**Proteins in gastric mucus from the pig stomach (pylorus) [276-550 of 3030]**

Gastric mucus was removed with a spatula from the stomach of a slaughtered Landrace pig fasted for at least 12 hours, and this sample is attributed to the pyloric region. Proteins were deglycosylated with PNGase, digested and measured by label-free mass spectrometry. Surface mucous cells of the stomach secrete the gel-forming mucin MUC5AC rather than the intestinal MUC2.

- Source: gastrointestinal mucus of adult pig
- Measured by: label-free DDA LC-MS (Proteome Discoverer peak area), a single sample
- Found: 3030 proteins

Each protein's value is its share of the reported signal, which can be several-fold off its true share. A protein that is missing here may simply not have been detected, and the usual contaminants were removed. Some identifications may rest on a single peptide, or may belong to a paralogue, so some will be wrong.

| rank | gene | name | abundance (%) |
| --- | --- | --- | --- |
| 276 | ALDH9A1 | 4-trimethylaminobutyraldehyde dehydrogenase | 0.064 |
| 277 | IQGAP3 | IQ motif containing GTPase activating protein 3 | 0.064 |
| 278 | RPS20 | 40S ribosomal protein S20 | 0.064 |
| 279 | PHPT1 | 14 kDa phosphohistidine phosphatase | 0.064 |
| 280 | GSTA1 | Uncharacterized protein | 0.063 |
| 281 | SRSF7 | Serine and arginine rich splicing factor 7 | 0.063 |
| 282 | PLEC | Plectin | 0.062 |
| 283 | GMDS | GDP-mannose 4,6-dehydratase | 0.062 |
| 284 | ARCN1 | Archain 1 | 0.062 |
| 285 | LTA4H | Leukotriene A(4) hydrolase | 0.062 |
| 286 | EIF4A1 | Eukaryotic translation initiation factor 4A1 | 0.061 |
| 287 | DHX9 | ATP-dependent RNA helicase A | 0.061 |
| 288 | CS | Citrate synthase, mitochondrial | 0.061 |
| 289 | HNRNPH1 | Heterogeneous nuclear ribonucleoprotein H1 | 0.06 |
| 290 | PGM1 | Phosphoglucomutase 1 | 0.06 |
| 291 | ERP29 | Endoplasmic reticulum resident protein 29 | 0.06 |
| 292 | MUC2 | Uncharacterized protein | 0.06 |
| 293 | RPLP0 | Large ribosomal subunit protein uL10 | 0.06 |
| 294 | RPL10 | Large ribosomal subunit protein uL16 | 0.059 |
| 295 | ARF5 | ADP-ribosylation factor 5 | 0.059 |
| 296 | GC | GC vitamin D binding protein | 0.059 |
| 297 | PRDX4 | Peroxiredoxin-4 | 0.058 |
| 298 | RAB6A | RAB6A, member RAS oncogene family | 0.058 |
| 299 | TTR | Transthyretin | 0.057 |
| 300 | NCL | Nucleolin | 0.057 |
| 301 | CALM3 | Uncharacterized protein | 0.057 |
| 302 | SET | Uncharacterized protein | 0.056 |
| 303 | COX4I1 | Cytochrome c oxidase subunit 4 isoform 1, mitochondrial | 0.056 |
| 304 | GSTM3 | Glutathione S-transferase | 0.054 |
| 305 | RAB35 | Uncharacterized protein | 0.054 |
| 306 | SRSF3 | Serine and arginine rich splicing factor 3 | 0.054 |
| 307 | CBLIF | Cobalamin binding intrinsic factor | 0.054 |
| 308 | RAB27B | RAB27B, member RAS oncogene family | 0.054 |
| 309 | NQO2 | N-ribosyldihydronicotinamide:quinone reductase 2 | 0.054 |
| 310 | HADHB | Uncharacterized protein | 0.054 |
| 311 | CDH1 | Uncharacterized protein | 0.054 |
| 312 | GALE | UDP-glucose 4-epimerase | 0.054 |
| 313 | HNRNPM | Heterogeneous nuclear ribonucleoprotein M | 0.053 |
| 314 | RPN1 | Dolichyl-diphosphooligosaccharide--protein glycosyltransferase subunit 1 | 0.053 |
| 315 | PSMA3 | Proteasome subunit alpha 3 | 0.052 |
| 316 | RAN | GTP-binding nuclear protein Ran | 0.052 |
| 317 | NONO | Non-POU domain containing octamer binding | 0.052 |
| 318 | RPS23 | 40S ribosomal protein S23 | 0.052 |
| 319 | VDAC2 | Non-selective voltage-gated ion channel VDAC2 | 0.051 |
| 320 | PRDX2 | Peroxiredoxin-2 | 0.051 |
| 321 | HIST1H1E | Histone cluster 1 H1 family member e | 0.051 |
| 322 | ATP5IF1 | ATPase inhibitor, mitochondrial | 0.051 |
| 323 | RPL5 | 60S ribosomal protein L5 | 0.051 |
| 324 | ACSS2 | Acetyl-coenzyme A synthetase, cytoplasmic isoform 1 | 0.051 |
| 325 | UBA1 | Ubiquitin like modifier activating enzyme 1 | 0.05 |
| 326 | LDHB | L-lactate dehydrogenase B chain | 0.049 |
| 327 | CYB5R3 | NADH-cytochrome b5 reductase 3 | 0.049 |
| 328 | HNRNPAB | Heterogeneous nuclear ribonucleoprotein A/B isoform b | 0.049 |
| 329 | PCK2 | Phosphoenolpyruvate carboxykinase 2, mitochondrial | 0.048 |
| 330 | ADH5 | Uncharacterized protein | 0.048 |
| 331 | ANXA11 | Annexin | 0.048 |
| 332 | ENTPD5 | Ectonucleoside triphosphate diphosphohydrolase 5 (inactive) | 0.048 |
| 333 | FASN | Carrier domain-containing protein | 0.048 |
| 334 | SERPINA1 | Alpha-1-antitrypsin | 0.048 |
| 335 | MYL12A | Myosin light chain 12A | 0.048 |
| 336 | RPS19 | Small ribosomal subunit protein eS19 | 0.048 |
| 337 | SSB | Lupus La protein | 0.048 |
| 338 | ATP5PO | ATP synthase subunit O, mitochondrial | 0.047 |
| 339 | RPL7 | Uncharacterized protein | 0.047 |
| 340 | CHGA | Chromogranin-A | 0.047 |
| 341 | PIGR | Polymeric immunoglobulin receptor | 0.047 |
| 342 | MYL9 | Myosin regulatory light polypeptide 9 | 0.047 |
| 343 | PYGL | Uncharacterized protein | 0.047 |
| 344 | AKR1B1 | Aldo-keto reductase family 1 member B1 | 0.047 |
| 345 | EIF4A2 | Eukaryotic translation initiation factor 4A2 | 0.047 |
| 346 | RPS15 | 40S ribosomal protein S15 | 0.046 |
| 347 | GALM | Galactose mutarotase | 0.046 |
| 348 | CAPN13 | Calpain 13 | 0.046 |
| 349 | HYOU1 | Hypoxia up-regulated 1 | 0.046 |
| 350 | CAT | Catalase | 0.045 |
| 351 | DSP | Desmoplakin | 0.045 |
| 352 | LOC100624650 | Large ribosomal subunit protein uL6 | 0.045 |
| 353 | SRSF1 | Serine/arginine-rich splicing factor 1 | 0.045 |
| 354 | OGDH | 2-oxoglutarate dehydrogenase, mitochondrial | 0.045 |
| 355 | RPS25 | 40S ribosomal protein S25 | 0.045 |
| 356 | PSMB1 | Proteasome subunit beta | 0.045 |
| 357 | FLNA | Filamin A | 0.045 |
| 358 | RPL15 | Ribosomal protein L15 | 0.044 |
| 359 | LMNB2 | Lamin B2 | 0.044 |
| 360 | TALDO1 | Transaldolase | 0.044 |
| 361 | SUCLG2 | Succinate--CoA ligase | 0.044 |
| 362 | COX5B | Cytochrome c oxidase subunit 5B, mitochondrial | 0.044 |
| 363 | A2M | Alpha-2-macroglobulin | 0.043 |
| 364 | RPL3 | 60S ribosomal protein L3 | 0.043 |
| 365 | CAPN1 | Calpain-1 catalytic subunit | 0.043 |
| 366 | DDX39B | Spliceosome RNA helicase DDX39B | 0.043 |
| 367 | CFL2 | Cofilin-2 | 0.043 |
| 368 | RPS28 | Small ribosomal subunit protein eS28 | 0.043 |
| 369 | A1BG | Alpha-1B-glycoprotein | 0.043 |
| 370 | FLNC | Filamin C | 0.043 |
| 371 | CTNNB1 | Catenin beta 1 | 0.043 |
| 372 | EEF1D | Eukaryotic translation elongation factor 1 delta | 0.042 |
| 373 | RPL35 | Large ribosomal subunit protein uL29 | 0.042 |
| 374 | RPS7 | 40S ribosomal protein S7 | 0.042 |
| 375 | AHSG | Alpha-2-HS-glycoprotein | 0.042 |
| 376 | GLO1 | Lactoylglutathione lyase | 0.042 |
| 377 | MAL2 | MAL2 proteolipid protein | 0.042 |
| 378 | DYNC1H1 | Dynein cytoplasmic 1 heavy chain 1 | 0.042 |
| 379 | PPP1CA | Serine/threonine-protein phosphatase | 0.042 |
| 380 | SH3BGRL3 | SH3 domain binding glutamate rich protein like 3 | 0.042 |
| 381 | EEF1G | Elongation factor 1-gamma | 0.042 |
| 382 | MT-ND4 | NADH-ubiquinone oxidoreductase chain 4 | 0.041 |
| 383 | CFD | Complement factor D | 0.041 |
| 384 | RAB43 | RAB43, member RAS oncogene family | 0.041 |
| 385 | STIP1 | Stress induced phosphoprotein 1 | 0.041 |
| 386 | RAP1A | RAP1A, member of RAS oncogene family | 0.041 |
| 387 | PRDX6 | Peroxiredoxin-6 | 0.04 |
| 388 | RAB4A | RAB4A, member RAS oncogene family | 0.04 |
| 389 | PNP | Purine nucleoside phosphorylase | 0.04 |
| 390 | CFB | Complement factor B | 0.04 |
| 391 | A0A075B7H9 | Ig-like domain-containing protein | 0.04 |
| 392 | NDUFS1 | NADH:ubiquinone oxidoreductase core subunit S1 | 0.04 |
| 393 | GSTO1 | Glutathione S-transferase omega-1 | 0.04 |
| 394 | TMED2 | GOLD domain-containing protein | 0.039 |
| 395 | RPL10A | Ribosomal protein | 0.039 |
| 396 | GANAB | Neutral alpha-glucosidase AB | 0.039 |
| 397 | GPD1L | Glycerol-3-phosphate dehydrogenase | 0.039 |
| 398 | ANXA1 | Annexin | 0.039 |
| 399 | EIF3A | Eukaryotic translation initiation factor 3 subunit A | 0.039 |
| 400 | MYO1A | Myosin IA | 0.038 |
| 401 | GLUD1 | Glutamate dehydrogenase 1, mitochondrial | 0.038 |
| 402 | SDHA | Succinate dehydrogenase [ubiquinone] flavoprotein subunit, mitochondrial | 0.038 |
| 403 | NAXD | ATP-dependent (S)-NAD(P)H-hydrate dehydratase | 0.038 |
| 404 | IDH2 | Isocitrate dehydrogenase [NADP], mitochondrial | 0.038 |
| 405 | HADHA | Trifunctional enzyme subunit alpha, mitochondrial | 0.038 |
| 406 | FDPS | Farnesyl diphosphate synthase | 0.038 |
| 407 | PSME2 | Proteasome activator complex subunit 2 | 0.037 |
| 408 | RAB3D | RAB3D, member RAS oncogene family | 0.037 |
| 409 | FAU | Small ribosomal subunit protein eS30 | 0.037 |
| 410 | UBE2L3 | Ubiquitin-conjugating enzyme E2L 3 | 0.037 |
| 411 | VAPB | Vesicle-associated membrane protein-associated protein B | 0.037 |
| 412 | ANXA7 | Annexin | 0.037 |
| 413 | RAB8B | RAB8B, member RAS oncogene family | 0.037 |
| 414 | A0A075B7I5 | Ig-like domain-containing protein | 0.036 |
| 415 | ALDH1A3 | Aldehyde dehydrogenase 1 family member A3 | 0.036 |
| 416 | A0A075B7J0 | Ig-like domain-containing protein | 0.036 |
| 417 | RRBP1 | Ribosome binding protein 1 | 0.036 |
| 418 | TARS | Threonyl-tRNA synthetase | 0.036 |
| 419 | PPP2R1A | Serine/threonine-protein phosphatase 2A 65 kDa regulatory subunit A alpha isoform | 0.036 |
| 420 | C19orf10 | Myeloid derived growth factor | 0.036 |
| 421 | RPL12 | Uncharacterized protein | 0.036 |
| 422 | EPHX1 | Epoxide hydrolase | 0.036 |
| 423 | RPS13 | 40S ribosomal protein S13 | 0.036 |
| 424 | GKN3 | Gastrokine-3 | 0.036 |
| 425 | POR | NADPH--cytochrome P450 reductase | 0.036 |
| 426 | EPHX2 | Bifunctional epoxide hydrolase 2 | 0.036 |
| 427 | RAB3B | RAB3B, member RAS oncogene family | 0.035 |
| 428 | RPL8 | Uncharacterized protein | 0.035 |
| 429 | BPIFB1 | BPI fold containing family B member 1 | 0.035 |
| 430 | RAB14 | Ras-related protein Rab-14 | 0.035 |
| 431 | CISD1 | Uncharacterized protein | 0.035 |
| 432 | DPP3 | Dipeptidyl peptidase 3 | 0.035 |
| 433 | GALNT7 | Polypeptide N-acetylgalactosaminyltransferase | 0.034 |
| 434 | COX7B | Cytochrome c oxidase subunit 7B | 0.034 |
| 435 | ALDH3A2 | Aldehyde dehydrogenase | 0.034 |
| 436 | CD82 | CD82 molecule | 0.033 |
| 437 | BDH2 | 3-hydroxybutyrate dehydrogenase 2 | 0.033 |
| 438 | HSPA4 | Heat shock protein family A (Hsp70) member 4 | 0.033 |
| 439 | COPG1 | Coatomer protein complex subunit gamma 1 | 0.033 |
| 440 | CKAP4 | Uncharacterized protein | 0.033 |
| 441 | SRI | Sorcin | 0.033 |
| 442 | SOD2 | Superoxide dismutase | 0.033 |
| 443 | DECR1 | Uncharacterized protein | 0.033 |
| 444 | RAP1B | RAP1B, member of RAS oncogene family | 0.033 |
| 445 | ACADS | Short-chain-specific acyl-CoA dehydrogenase, mitochondrial | 0.032 |
| 446 | NDUFA10 | NADH dehydrogenase [ubiquinone] 1 alpha subcomplex subunit 10, mitochondrial | 0.032 |
| 447 | ACADL | Long-chain specific acyl-CoA dehydrogenase, mitochondrial | 0.032 |
| 448 | VSIG1 | NACHT domain-containing protein | 0.032 |
| 449 | CRAT | Carnitine O-acetyltransferase | 0.032 |
| 450 | PRKCSH | Glucosidase 2 subunit beta isoform 2 | 0.032 |
| 451 | KRTCAP2 | Uncharacterized protein | 0.032 |
| 452 | CLIC2 | Chloride intracellular channel 2 | 0.032 |
| 453 | WARS | Tryptophan--tRNA ligase, cytoplasmic | 0.032 |
| 454 | CAMK2D | Calcium/calmodulin-dependent protein kinase type II subunit delta | 0.032 |
| 455 | TPD52 | Tumor protein D52 isoform 5 | 0.032 |
| 456 | CKMT2 | Creatine kinase, mitochondrial 2 | 0.032 |
| 457 | RAB11B | Uncharacterized protein | 0.032 |
| 458 | SPTBN1 | Spectrin beta chain | 0.032 |
| 459 | DSG2 | Desmoglein 2 | 0.032 |
| 460 | COX5A | Cytochrome c oxidase subunit 5A | 0.032 |
| 461 | PPP2R1B | Serine/threonine-protein phosphatase 2A 65 kDa regulatory subunit A beta isoform | 0.032 |
| 462 | SND1 | Staphylococcal nuclease and tudor domain containing 1 | 0.032 |
| 463 | CCT3 | T-complex protein 1 subunit gamma | 0.032 |
| 464 | AP2B1 | AP-2 complex subunit beta isoform b | 0.032 |
| 465 | AP1B1 | AP complex subunit beta | 0.032 |
| 466 | CTNNA1 | Catenin alpha 1 | 0.031 |
| 467 | PSMA2 | Proteasome subunit alpha type | 0.031 |
| 468 | COPB1 | Coatomer subunit beta | 0.031 |
| 469 | ACADVL | Acyl-CoA dehydrogenase very long chain | 0.031 |
| 470 | PCBP2 | Poly(rC) binding protein 2 | 0.031 |
| 471 | SERPINC1 | Uncharacterized protein | 0.031 |
| 472 | CPPED1 | Serine/threonine-protein phosphatase CPPED1 | 0.031 |
| 473 | RPS16 | Small ribosomal subunit protein uS9 | 0.031 |
| 474 | TCP1 | Uncharacterized protein | 0.031 |
| 475 | NME1 | Nucleoside diphosphate kinase | 0.031 |
| 476 | STT3A | STT3 oligosaccharyltransferase complex catalytic subunit A | 0.031 |
| 477 | RAB7A | RAB7A, member RAS oncogene family | 0.031 |
| 478 | DHRS11 | Uncharacterized protein | 0.031 |
| 479 | SUCLG1 | Succinate--CoA ligase | 0.031 |
| 480 | MAOB | Amine oxidase | 0.031 |
| 481 | ERAP1 | Aminopeptidase | 0.031 |
| 482 | GAMT | Guanidinoacetate N-methyltransferase | 0.031 |
| 483 | CCT2 | Chaperonin containing TCP1 subunit 2 | 0.031 |
| 484 | DMBT1 | Scavenger receptor cysteine-rich domain-containing protein DMBT1 | 0.031 |
| 485 | SEC31A | SEC31 homolog A, COPII coat complex component | 0.031 |
| 486 | OGDHL | Oxoglutarate dehydrogenase like | 0.03 |
| 487 | HNRNPU | Heterogeneous nuclear ribonucleoprotein U | 0.03 |
| 488 | CTNND1 | Catenin delta 1 | 0.03 |
| 489 | ANPEP | Aminopeptidase | 0.03 |
| 490 | SULT1C2 | Sulfotransferase | 0.03 |
| 491 | NDUFC2 | NADH dehydrogenase ubiquinone 1 subunit C2 | 0.03 |
| 492 | DLAT | Uncharacterized protein | 0.03 |
| 493 | RPL37A | Uncharacterized protein | 0.03 |
| 494 | KPNB1 | Importin subunit beta-1 | 0.03 |
| 495 | RPL23 | Large ribosomal subunit protein uL14 | 0.03 |
| 496 | ATP2A3 | Sarcoplasmic/endoplasmic reticulum calcium ATPase 3 | 0.03 |
| 497 | MLEC | Uncharacterized protein | 0.03 |
| 498 | ATP6V1A | V-type proton ATPase catalytic subunit A | 0.03 |
| 499 | RPLP1 | 60S acidic ribosomal protein P1 | 0.03 |
| 500 | AK3 | Adenylate kinase 3 | 0.03 |
| 501 | COPA | Coatomer subunit alpha | 0.03 |
| 502 | RPS27 | 40S ribosomal protein S27 | 0.03 |
| 503 | NDUFS2 | NADH:ubiquinone oxidoreductase core subunit S2 | 0.03 |
| 504 | GPD2 | Glycerol-3-phosphate dehydrogenase 2 | 0.03 |
| 505 | CHMP4B | Charged multivesicular body protein 4B | 0.03 |
| 506 | MGAM | Maltase-glucoamylase | 0.03 |
| 507 | NPEPPS | Aminopeptidase puromycin sensitive | 0.03 |
| 508 | XPNPEP1 | X-prolyl aminopeptidase (Aminopeptidase P) 1, soluble | 0.03 |
| 509 | ACLY | ATP-citrate synthase | 0.03 |
| 510 | ACY1 | Aminoacylase-1 | 0.03 |
| 511 | CAPN8 | Calpain 8 | 0.03 |
| 512 | PDHA1 | Pyruvate dehydrogenase E1 component subunit alpha, somatic form, mitochondrial | 0.03 |
| 513 | IMMT | Inner membrane mitochondrial protein | 0.029 |
| 514 | VCL | Vinculin | 0.029 |
| 515 | MYL6 | Myosin light polypeptide 6 | 0.029 |
| 516 | VDAC1 | Non-selective voltage-gated ion channel VDAC1 | 0.029 |
| 517 | RPL32 | Large ribosomal subunit protein eL32 | 0.029 |
| 518 | SEC23B | Protein transport protein SEC23 | 0.029 |
| 519 | SPTAN1 | Spectrin alpha, non-erythrocytic 1 | 0.029 |
| 520 | PURA | Purine rich element binding protein A | 0.029 |
| 521 | LASP1 | LIM and SH3 domain protein 1 | 0.029 |
| 522 | GOLM1 | Golgi membrane protein 1 | 0.028 |
| 523 | CRYZ | Quinone oxidoreductase | 0.028 |
| 524 | NDUFA13 | Uncharacterized protein | 0.028 |
| 525 | ARF6 | ADP-ribosylation factor 6 | 0.028 |
| 526 | COPS8 | COP9 signalosome subunit 8 | 0.028 |
| 527 | HSD17B11 | Hydroxysteroid 17-beta dehydrogenase 11 | 0.028 |
| 528 | AARS | Alanyl-tRNA synthetase | 0.028 |
| 529 | I3LFU3 | RING-type domain-containing protein | 0.028 |
| 530 | RAB27A | Ras-related protein Rab-27A | 0.028 |
| 531 | FKBP2 | Uncharacterized protein | 0.028 |
| 532 | U2AF2 | U2 snRNP auxiliary factor large subunit | 0.028 |
| 533 | PPP1CC | Serine/threonine-protein phosphatase | 0.028 |
| 534 | PPP1CB | Serine/threonine-protein phosphatase PP1-beta catalytic subunit | 0.028 |
| 535 | CCT7 | T-complex protein 1 subunit eta | 0.028 |
| 536 | NDUFA12 | NADH dehydrogenase [ubiquinone] 1 alpha subcomplex subunit 12 | 0.028 |
| 537 | NDUFA9 | NADH:ubiquinone oxidoreductase subunit A9 | 0.028 |
| 538 | ESD | S-formylglutathione hydrolase | 0.028 |
| 539 | BSG | Uncharacterized protein | 0.028 |
| 540 | NDUFV1 | NADH dehydrogenase [ubiquinone] flavoprotein 1, mitochondrial | 0.027 |
| 541 | TM9SF3 | Transmembrane 9 superfamily member | 0.027 |
| 542 | ILF3 | Interleukin enhancer binding factor 3 | 0.027 |
| 543 | FKBP1A | Uncharacterized protein | 0.027 |
| 544 | PHB | Prohibitin | 0.027 |
| 545 | HNRNPD | Heterogeneous nuclear ribonucleoprotein D | 0.027 |
| 546 | ELOVL1 | ELOVL fatty acid elongase 1 | 0.027 |
| 547 | GSR | Glutathione-disulfide reductase | 0.027 |
| 548 | HRG | Uncharacterized protein | 0.027 |
| 549 | ADAM10 | Disintegrin and metalloproteinase domain-containing protein 10 | 0.027 |
| 550 | BPNT1 | 3'(2'), 5'-bisphosphate nucleotidase 1 | 0.027 |